# GOLGA5, Golgin subfamily A member 5 in Homo sapiens [Q8TBA6] (entries 1 to 216 of 649)

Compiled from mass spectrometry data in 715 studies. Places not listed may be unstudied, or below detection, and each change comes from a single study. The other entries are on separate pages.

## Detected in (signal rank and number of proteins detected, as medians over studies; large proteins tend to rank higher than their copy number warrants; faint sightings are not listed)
kidney tubules: no. 330 of 5000 (1 study)
testis: no. 430 of 5700 (1 study)
head and neck squamous cell carcinoma tumor: no. 770 of 9200 (1 study)
N/TERT-1 keratinocytes: no. 860 of 6900 (1 study)
fibroblasts (Homo sapiens with Murine respirovirus): no. 900 of 7300 (1 study)
MCF7 and T47D cells: no. 920 of 7400 (1 study)
osteoblasts: no. 900 of 7100 (1 study)
SU.86.86 cells: no. 980 of 7900 (1 study)
fibroblasts (Homo sapiens with Human betaherpesvirus 5): no. 960 of 6900 (1 study)
foreskin fibroblasts: no. 1000 of 7200 (1 study)
valve interstitial cells: no. 1000 of 7600 (1 study)
RERF-LC-KJ cells: no. 710 of 3300 (1 study)
proximal tubular epithelial cells: no. 1000 of 6400 (1 study)
HFFF-TERT fibroblasts (Homo sapiens with Human betaherpesvirus 5): no. 1100 of 7000 (2 studies, 900 to 1200)
BT-20 cells: no. 1200 of 8100 (1 study)
RC-K8 cells: no. 1200 of 7800 (1 study)
NCI-H1568 cells: no. 1100 of 7200 (1 study)
ABC-1 cells: no. 790 of 3300 (1 study)
LNCaP AI cells: no. 1200 of 6700 (1 study)
A-498 cells: no. 1200 of 7400 (1 study)
TIG-3 cells: no. 1200 of 6700 (1 study)
ARPE-19 cells: no. 1300 of 8300 (1 study)
mesenchymal stem cells: no. 1200 of 6900 (2 studies, 580 to 1900)
mesangial cells: no. 1300 of 6800 (1 study)
embryoid bodies: no. 1300 of 7200 (1 study)
MCF7-TR cells: no. 890 of 3100 (1 study)
pancreatic cancer cell lines: no. 950 of 3500 (1 study)
SNU-C5 cells (Homo sapiens with Escherichia coli): no. 1500 of 9100 (1 study)
Huh7 cells (Homo sapiens with MERS coronavirus): no. 1400 of 6900 (1 study)
urothelial tumor cells: no. 1000 of 3700 (1 study)
1BR3-hTERT cells: no. 1500 of 7400 (1 study)
MRC-5 cells (Homo sapiens with Simian adenovirus Y25 with Severe acute respiratory syndrome coronavirus 2): no. 1300 of 5900 (1 study)
SNU-C5 cells: no. 1500 of 8000 (1 study)
A549 cells (Homo sapiens with Simian adenovirus Y25 with Severe acute respiratory syndrome coronavirus 2): no. 1400 of 6400 (1 study)
fibroblasts (Homo sapiens with human cytomegalovirus): no. 1400 of 6600 (1 study)
tumor: no. 1400 of 6200 (1 study)
MRC-5 cells: no. 1400 of 5900 (1 study)
pericytes (Homo sapiens with Severe acute respiratory syndrome coronavirus 2): no. 1500 of 6500 (1 study)
urothelial tumoroids: no. 1100 of 3800 (1 study)
kidney tubular epithelial cells: no. 1800 of 9200 (1 study)
KM12L4a cells: no. 1400 of 5600 (1 study)
A549-hACE2 cells: no. 1500 of 6700 (1 study)
cultured breast cell line: no. 1600 of 6900 (1 study)
iPSC-derived cardioids: no. 1300 of 4600 (1 study)
urothelial cells: no. 1600 of 7500 (1 study)
LM2 cells: no. 1600 of 7400 (1 study)
COR-L24 cells: no. 1800 of 8500 (1 study)
coronary artery smooth muscle cells: no. 1200 of 4000 (1 study)
pericytes (Homo sapiens with Human immunodeficiency virus 1 with Severe acute respiratory syndrome coronavirus 2): no. 1600 of 6500 (1 study)
osteosarcoma cells: no. 1600 of 7100 (1 study)
urothelial cells (Homo sapiens with BK polyomavirus): no. 1700 of 7500 (1 study)
placental villi (Homo sapiens with Zika virus): no. 1100 of 3200 (1 study)
placenta barrier model: no. 1700 of 7000 (1 study)
A549-hACE2 cells (Homo sapiens with Severe acute respiratory syndrome coronavirus 2): no. 1600 of 6700 (1 study)
HFFF2 cells (Homo sapiens with Human betaherpesvirus 5): no. 1600 of 6800 (1 study)
A549 cells (Homo sapiens with Severe acute respiratory syndrome coronavirus 2): no. 1600 of 6000 (2 studies, 1200 to 1900)
LGG275 astrocytoma cells: no. 1500 of 5300 (1 study)
KYSE-270 cells: no. 1800 of 8300 (1 study)
SW1990 cells: no. 1700 of 7000 (1 study)
SK-MEL-28 cells: no. 2100 of 11000 (1 study)
Huh7 cells (Homo sapiens with SARS coronavirus): no. 1700 of 6500 (1 study)
HCCLM3 cells: no. 1600 of 5800 (1 study)
bladder cancer cell lines: no. 1500 of 4900 (1 study)
mature monocyte-derived dendritic cells (Homo sapiens with human herpesvirus 1): no. 1300 of 3800 (1 study)
LS1034 cells: no. 1900 of 7900 (1 study)
HFFF2 cells: no. 1700 of 6700 (1 study)
HFFF-TERT fibroblasts (Homo sapiens with human cytomegalovirus): no. 1600 of 5800 (1 study)
GSC456 glioblastoma stem cells: no. 1800 of 7000 (1 study)
induced hepatocytes: no. 1600 of 5900 (1 study)
synovial membrane: no. 1800 of 7000 (1 study)
pancreatic neuroendocrine neoplasm: no. 1800 of 7000 (1 study)
HaCaT cells (Homo sapiens with Human alphaherpesvirus 1): no. 1700 of 5800 (1 study)
dermal microvascular endothelial cells: no. 1800 of 6500 (1 study)
lung: no. 2100 of 8800 (3 studies, 1500 to 3400)
giant cell tumor of bone cells: no. 1900 of 7000 (1 study)
liver spheroids: no. 1700 of 5900 (1 study)
HCT-15 cells: no. 1700 of 5900 (2 studies, 1600 to 1900)
midbrain organoids: no. 1800 of 6300 (1 study)
bone marrow mesenchymal stem cells: no. 1700 of 5500 (2 studies, 1100 to 2300)
mature monocyte-derived dendritic cells: no. 1400 of 3800 (1 study)
ovarian clear cell carcinoma cells: no. 1800 of 6100 (1 study)
endothelial colony forming cells: no. 2100 of 8300 (1 study)
bronchial epithelial cells: no. 1700 of 5500 (1 study)
TT cells: no. 2100 of 8100 (1 study)
naive pluripotent stem cells: no. 1500 of 4300 (1 study)
placental villi: no. 1300 of 3200 (1 study)
OCI-Ly1 cells: no. 2100 of 7900 (1 study)
MEL202 R625G-DEG cells: no. 2100 of 7900 (1 study)
gastric cancer cell lines: no. 2100 of 7500 (1 study)
BT-549 cells: no. 1800 of 5900 (4 studies, 780 to 2400)
KBM-7 cells: no. 2100 of 7500 (1 study)
fibroblasts: no. 2000 of 7000 (4 studies, 920 to 2800)
monocyte-derived mature dendritic cells (Homo sapiens with Human alphaherpesvirus 1): no. 1500 of 3900 (1 study)
bone marrow plasma cells: no. 1700 of 4900 (2 studies, 750 to 2600)
TEX cells: no. 2000 of 6800 (1 study)
monocyte-derived mature dendritic cells: no. 1500 of 3900 (1 study)
OECM-1 cells: no. 2000 of 6700 (1 study)
lentoid bodies: no. 2200 of 8700 (1 study)
Flp-In T-REx 293 cells: no. 2200 of 8300 (1 study)
bronchial epithelial cells (Homo sapiens with Severe acute respiratory syndrome coronavirus 2): no. 1800 of 5400 (1 study)
blastocyst: no. 1900 of 5800 (1 study)
bronchial epithelial cells (Homo sapiens with Severe acute respiratory syndrome-related coronavirus): no. 1800 of 5400 (1 study)
metastatic pancreatic ductal adenocarcinoma tumor: no. 2000 of 7000 (1 study)
A431 cells: no. 2200 of 8000 (2 studies, 1700 to 2700)
articular chondrocytes: no. 2100 of 7200 (1 study)
A549 cells (Homo sapiens with Human adenovirus C serotype 5): no. 1800 of 5600 (1 study)
RKO cells: no. 2100 of 7000 (3 studies, 1600 to 3300)
MFM223 and MDA-MB-231 cells: no. 2100 of 6900 (1 study)
hepatic stellate cells: no. 2000 of 6400 (1 study)
AsPC-1 cells: no. 2000 of 6700 (1 study)
BT-474 cells: no. 1900 of 5800 (4 studies, 1400 to 3900)
Hs 578T cells: no. 1900 of 5600 (2 studies, 1500 to 2300)
pericytes: no. 2000 of 6500 (1 study)
iPSC-derived neural cells: no. 2300 of 8300 (1 study)
renal proximal tubular epithelial cells: no. 2200 of 7500 (1 study)
bone marrow stromal stem cells: no. 1600 of 3700 (1 study)
prostate cancer cells: no. 2400 of 8400 (2 studies, 1300 to 3400)
hTERT RPE-1 cells: no. 2200 of 7100 (3 studies, 1800 to 3400)
NCI-H2030 cells: no. 2100 of 6200 (1 study)
pancreatic tumor epithelium: no. 1500 of 3200 (1 study)
HFFF-TERT fibroblasts (Homo sapiens with Vaccinia virus): no. 2200 of 6900 (2 studies, 1300 to 3100)
K029A cells: no. 2200 of 6600 (1 study)
skeletal muscle myotubes: no. 1600 of 3300 (1 study)
Huh7 cells (Homo sapiens with Severe acute respiratory syndrome coronavirus 2): no. 2100 of 5900 (2 studies, 1500 to 2700)
astrocytes (Homo sapiens with Human immunodeficiency virus 1 with Severe acute respiratory syndrome coronavirus 2): no. 2000 of 5600 (1 study)
PEO1 cells: no. 2200 of 6300 (1 study)
renal proximal tubular epithelial cells (Homo sapiens with BK polyomavirus): no. 2400 of 7500 (1 study)
SW1463 cells: no. 2500 of 8600 (1 study)
Calu-3 cells (Homo sapiens with Severe acute respiratory syndrome coronavirus 2): no. 2400 of 7400 (3 studies, 1100 to 3500)
kidney tubulointerstitium: no. 2300 of 6800 (1 study)
SNU-423 cells: no. 2200 of 6600 (1 study)
LS180 cells: no. 2900 of 11000 (1 study)
skeletal muscle: no. 2000 of 5100 (1 study)
prostate cancer organoids: no. 2300 of 7100 (1 study)
HFFF-TERT fibroblasts: no. 2300 of 6900 (2 studies, 1300 to 3300)
cholangiocytes: no. 2400 of 7500 (1 study)
pancreatic tumor: no. 2500 of 8200 (2 studies, 2000 to 3000)
bile duct: no. 1900 of 4600 (1 study)
WM239A cells: no. 2400 of 7200 (1 study)
THP-1 macrophages (Homo sapiens with Vaccinia virus): no. 2400 of 7200 (1 study)
SNU-387 cells: no. 2200 of 6300 (2 studies, 2000 to 2400)
RH36 cells: no. 1800 of 4300 (1 study)
MCF-7 cells: no. 2000 of 4800 (26 studies, middle half 1400 to 2600)
A549 cells (Homo sapiens with Influenza A virus): no. 2600 of 8600 (3 studies, 1100 to 3600)
astrocytes: no. 2100 of 5600 (1 study)
HSMM-C3 cells: no. 1800 of 4100 (1 study)
NUGC-4 cells: no. 1400 of 2300 (1 study)
synovial fibroblasts: no. 2200 of 6000 (1 study)
astrocytes (Homo sapiens with Severe acute respiratory syndrome coronavirus 2): no. 2200 of 5600 (1 study)
HT-1080 cells: no. 2700 of 8500 (2 studies, 2100 to 3200)
monocyte-derived mature dendritic cells (Homo sapiens with Human alphaherpesvirus 2): no. 1800 of 3900 (1 study)
H1975 cells: no. 1600 of 3000 (1 study)
T47D cells: no. 2200 of 5600 (5 studies, 1100 to 3600)
BeWo b30 cells: no. 1900 of 4000 (1 study)
CD4+ T cells: no. 2600 of 7700 (1 study)
Mast97 cells: no. 2700 of 8700 (1 study)
cortical organoids: no. 2100 of 4900 (3 studies, 2000 to 3200)
RT-112 cells: no. 1500 of 2600 (1 study)
MD55A3 cells: no. 2600 of 7700 (1 study)
DKFZ-BT66 cells: no. 2200 of 5700 (1 study)
Hep3B2.1-7 cells: no. 2400 of 6600 (1 study)
breast tumor: no. 2000 of 4600 (5 studies, 1600 to 3300)
HepAD38 cells: no. 2000 of 4400 (1 study)
prefrontal cortex: no. 2700 of 8500 (1 study)
CaOV3 cells: no. 2100 of 5000 (1 study)
esophagus: no. 2300 of 5800 (3 studies, 650 to 2900)
DU145 cells: no. 2400 of 6200 (2 studies, 1600 to 3100)
skin-derived mast cells: no. 1900 of 4100 (1 study)
retinal pigment epithelium: no. 2500 of 7100 (1 study)
HFF-1 cells (Homo sapiens with Human betaherpesvirus 5): no. 2100 of 5100 (1 study)
A549 cells: no. 2400 of 6500 (22 studies, middle half 1900 to 2900)
dermal fibroblasts: no. 2300 of 5700 (8 studies, middle half 2100 to 2800)
THP-1 cells: no. 2400 of 5900 (8 studies, middle half 2100 to 3200)
HFF-1 cells: no. 2600 of 7200 (2 studies, 2000 to 3200)
cancer cell lines: no. 2600 of 6900 (2 studies, 1700 to 3400)
skin fibroblasts: no. 2000 of 4300 (6 studies, 1100 to 2700)
OVCAR-3 cells: no. 2900 of 8700 (2 studies, 2500 to 3200)
hepatocytes: no. 2200 of 5100 (3 studies, 1800 to 2400)
THP-1 macrophages: no. 2300 of 5200 (6 studies, 1100 to 2900)
JHOC-5 cells: no. 2600 of 6900 (2 studies, 2100 to 3100)
NB1 cells: no. 2900 of 8300 (2 studies, 1700 to 4000)
Huh7 cells: no. 2700 of 7500 (8 studies, middle half 2300 to 3200)
coronary artery endothelial cells: no. 2200 of 4800 (1 study)
DLD-1 cells: no. 2600 of 6600 (5 studies, 1200 to 3600)
peripheral blood mononuclear cells: no. 2500 of 6300 (3 studies, 2000 to 4000)
MAST109 cells: no. 3000 of 8700 (1 study)
iPSC-derived neuronal cells: no. 2800 of 7600 (1 study)
HK-2 cells (Homo sapiens with Severe acute respiratory syndrome coronavirus 2): no. 2100 of 4300 (1 study)
granulosa cells: no. 2000 of 4000 (4 studies, 1000 to 2400)
Calu-3 cells: no. 2700 of 7400 (2 studies, 2100 to 3400)
prostate tumor orthograft (Homo sapiens with Mus musculus): no. 1700 of 3000 (1 study)
Caco-2 cells: no. 2500 of 6300 (2 studies, 2400 to 2700)
KM12SM cells: no. 2600 of 6700 (1 study)
OV231 cells: no. 2700 of 7200 (1 study)
patient-derived tumoroids: no. 2600 of 6600 (1 study)
kidney cortex: no. 2500 of 6200 (1 study)
PeTa cells: no. 2000 of 3700 (1 study)
Capan-2 cells: no. 2300 of 4900 (1 study)
keratinocytes: no. 2200 of 4600 (2 studies, 1600 to 2900)
HPAC cells: no. 2600 of 6100 (1 study)
iPSC-derived midbrain progenitor cells: no. 2700 of 6700 (1 study)
Ishikawa cells: no. 2700 of 6800 (1 study)
exocrine pancreas parenchyma: no. 2500 of 5900 (1 study)
mammary xenograft tumor (Homo sapiens with Mus musculus): no. 3000 of 8100 (1 study)
colon goblet cells: no. 2700 of 6800 (1 study)
bone marrow mesenchymal stromal cells: no. 2300 of 4800 (2 studies, 2000 to 2600)
NCI-H1975 cells: no. 2400 of 5500 (2 studies, 1900 to 3000)
NCI-H929 cells: no. 3100 of 8500 (1 study)
EBC-1 cells: no. 2300 of 5000 (2 studies, 830 to 3900)
iPSC-derived microglia: no. 2200 of 4300 (2 studies, 890 to 3500)
iPSC-derived dopaminergic neurons: no. 3100 of 8800 (1 study)
KM12C cells: no. 2800 of 6800 (1 study)
pleura: no. 2500 of 5500 (1 study)
HPAF-II cells: no. 2400 of 4900 (1 study)
hepatic progenitor cells: no. 2000 of 3400 (1 study)
MIA PaCa-2 cells: no. 2600 of 6100 (8 studies, middle half 2400 to 3200)